# CASS4 (Cas scaffolding protein family member 4) in Homo sapiens

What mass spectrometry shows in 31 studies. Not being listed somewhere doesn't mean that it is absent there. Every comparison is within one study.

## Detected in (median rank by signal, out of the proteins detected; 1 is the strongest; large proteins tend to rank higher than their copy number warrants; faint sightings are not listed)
- platelets [no. 330 of 3100 (7 studies, 180 to 520)]
- blood platelets [no. 370 of 2600 (4 studies, 110 to 630)]
- intermediate monocytes [no. 1000 of 4100 (1 study)]
- peripheral blood mononuclear cells [no. 1500 of 6300 (3 studies, 910 to 3600)]
- blood [no. 2200 of 3400 (1 study)]
- blood neutrophils [no. 2400 of 4000 (1 study)]
- THP-1 macrophages [no. 3300 of 7100 (1 study)]
- OMM2.5 cells [no. 2300 of 3400 (1 study)]
- occipital artery [no. 2700 of 4200 (1 study)]
- T cells [no. 3100 of 5400 (1 study)]
- THP-1 macrophages (Homo sapiens with Vaccinia virus) [no. 3700 of 7200 (1 study)]
- MRC-5 cells [no. 3900 of 5900 (1 study)]
- MRC-5 cells (Homo sapiens with Simian adenovirus Y25 with Severe acute respiratory syndrome coronavirus 2) [no. 4000 of 5900 (1 study)]
- AML cells [no. 4100 of 6000 (1 study)]
- IMR-90 cells [no. 5700 of 8100 (1 study)]

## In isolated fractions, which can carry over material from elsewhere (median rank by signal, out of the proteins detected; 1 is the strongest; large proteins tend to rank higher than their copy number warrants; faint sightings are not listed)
- platelets, secretome [no. 460 of 1900 (1 study)]

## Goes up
- replicative senescent vs proliferative, both ATP-supplemented, in NP-40-insoluble fraction of human IMR90 lung fibroblasts: 1.5× (n=4)
- replicative senescent vs proliferative, in NP-40-soluble fraction of human IMR90 lung fibroblasts: 2.2× (n=4)
- replicative senescent vs proliferative, in total lysate of human IMR90 lung fibroblasts: 1.9× (n=4)
- Inflachromene (5 days) vs untreated, in proliferative early-passage human IMR90 lung fibroblasts: 1.7× (n=3)
- replicative senescent vs proliferative cells, in human IMR90 lung fibroblasts: 1.6× (n=4)
- replicative senescence vs proliferative cells, in human IMR90 lung fibroblasts: 2.2× (n=4)
- replicative senescence vs proliferative, in human IMR90 lung fibroblasts: 1.8× (n=4)
- replicative senescence vs proliferative, both treated with 8 uM Bortezomib for 4 h, in human IMR90 lung fibroblasts: 1.8× (n=4)
- E14 (1 µM, 18 h) vs DMSO, in human MM.1S multiple myeloma cells: 1.9× (n=4)
- PMA-differentiated M0 macrophages vs undifferentiated THP-1 monocytes, in PMA-differentiated human THP-1 macrophages vs human THP-1 cells: quantified only in M0 (n=3)

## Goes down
- MVA infection (12 h) vs mock-infected (12 h), in PMA-differentiated human THP-1 macrophages: 1.4× (n=2)
- MVA infection with cytosine arabinoside (12 h) vs mock-infected (12 h), in PMA-differentiated human THP-1 macrophages: 1.4× (n=2)
- heat-inactivated MVA (12 h) vs mock-infected (12 h), in PMA-differentiated human THP-1 macrophages: 1.5× (n=2)

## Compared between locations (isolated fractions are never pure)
- nucleus vs cytosol, resting cells, in Homo sapiens CD4+ T cells: 2.8× lower (n=3)
- membrane/organelle fraction vs cytosol, resting cells, in Homo sapiens CD4+ T cells: 1.9× lower (n=3)

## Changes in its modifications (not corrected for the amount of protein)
- S118 phosphorylation (Q9NQ75): CRP-XL (10 µg/ml, 5 min) vs resting, in washed blood platelets from healthy adult volunteers: 1.7× higher (n=5)
- S165 phosphorylation (Q9NQ75): CRP-XL (10 µg/ml, 5 min) vs resting, in washed blood platelets from healthy adult volunteers: 1.5× higher (n=5)
- S165 phosphorylation (Q9NQ75): SCF (8 min) vs untreated, in human skin-derived mast cells cultured from skin: 1.9× higher (n=3)
- S165 phosphorylation (Q9NQ75): SCF (8 min) vs untreated, in human skin-derived mast cells cultured from foreskin tissue: 1.9× higher (n=3)
- S200 phosphorylation (Q9NQ75): CRP-XL (10 µg/ml, 5 min) vs resting, in washed blood platelets from healthy adult volunteers: 2.1× higher (n=5)
- S249 phosphorylation (Q9NQ75): CRP-XL (10 µg/ml, 5 min) vs resting, in washed blood platelets from healthy adult volunteers: 1.5× higher (n=5)
- S249 phosphorylation (Q9NQ75): SCF (8 min) vs untreated, in human skin-derived mast cells cultured from skin: 2.5× higher (n=3)
- S249 phosphorylation (Q9NQ75): SCF (30 min) vs untreated, in human skin-derived mast cells cultured from skin: 4× higher (n=3)
- S249 phosphorylation (Q9NQ75): SCF (8 min) vs untreated, in human skin-derived mast cells cultured from foreskin tissue: 2.5× higher (n=3)
- S249 phosphorylation (Q9NQ75): SCF (30 min) vs untreated, in human skin-derived mast cells cultured from foreskin tissue: 4× higher (n=3)
- S305 phosphorylation (Q9NQ75): 10% serum (10 min) vs untreated, in human cardiac myocytes (HCM) in culture: 3× lower (n=4)
- S305 phosphorylation (Q9NQ75): SCF (8 min) vs untreated, in human skin-derived mast cells cultured from skin: 1.9× higher (n=3)
- S305 phosphorylation (Q9NQ75): SCF (30 min) vs untreated, in human skin-derived mast cells cultured from skin: 1.9× higher (n=3)
- S305 phosphorylation (Q9NQ75): SCF (8 min) vs untreated, in human skin-derived mast cells cultured from foreskin tissue: 1.9× higher (n=3)
- S305 phosphorylation (Q9NQ75): SCF (30 min) vs untreated, in human skin-derived mast cells cultured from foreskin tissue: 1.9× higher (n=3)
- S390 phosphorylation (Q9NQ75): SCF (30 min) vs untreated, in human skin-derived mast cells cultured from skin: 2.1× lower (n=3)
- S390 phosphorylation (Q9NQ75): SCF (30 min) vs untreated, in human skin-derived mast cells cultured from foreskin tissue: 2.1× lower (n=3)
- S392 phosphorylation (Q9NQ75): CRP-XL (10 µg/ml, 5 min) vs resting, in washed blood platelets from healthy adult volunteers: 1.5× higher (n=5)
- Y174 phosphorylation (Q9NQ75): CRP-XL (10 µg/ml, 5 min) vs resting, in washed blood platelets from healthy adult volunteers: 2.2× higher (n=5)
- Y174 phosphorylation (Q9NQ75): imatinib-resistant ImR vs parental K562, both drug-free, in human K562 chronic myeloid leukemia cells and their imatinib-resistant derivative ImR: 1.9× higher (n=4)
- Y195 phosphotyrosine (Q9NQ75): CRP-XL (10 µg/ml, 5 min) vs resting, in washed blood platelets from healthy adult volunteers: 1.8× higher (n=5)
- Y231 phosphotyrosine (Q9NQ75): CRP-XL (10 µg/ml, 5 min) vs resting, in washed blood platelets from healthy adult volunteers: 1.9× higher (n=5)
- Y231 phosphorylation (Q9NQ75): imatinib vs untreated in K562, in human K562 chronic myeloid leukemia cells and their imatinib-resistant derivative ImR: 3× lower (n=4)
- Y244 phosphotyrosine (Q9NQ75): CRP-XL (10 µg/ml, 5 min) vs resting, in washed blood platelets from healthy adult volunteers: 1.7× higher (n=5)
- Y329 phosphotyrosine (Q9NQ75): CRP-XL (10 µg/ml, 5 min) vs resting, in washed blood platelets from healthy adult volunteers: 1.9× lower (n=5)
- Y329 phosphorylation (Q9NQ75): imatinib vs untreated in K562, in human K562 chronic myeloid leukemia cells and their imatinib-resistant derivative ImR: 2.2× lower (n=4)
- Y350 phosphotyrosine (Q9NQ75): CRP-XL (10 µg/ml, 5 min) vs resting, in washed blood platelets from healthy adult volunteers: 2.2× higher (n=5)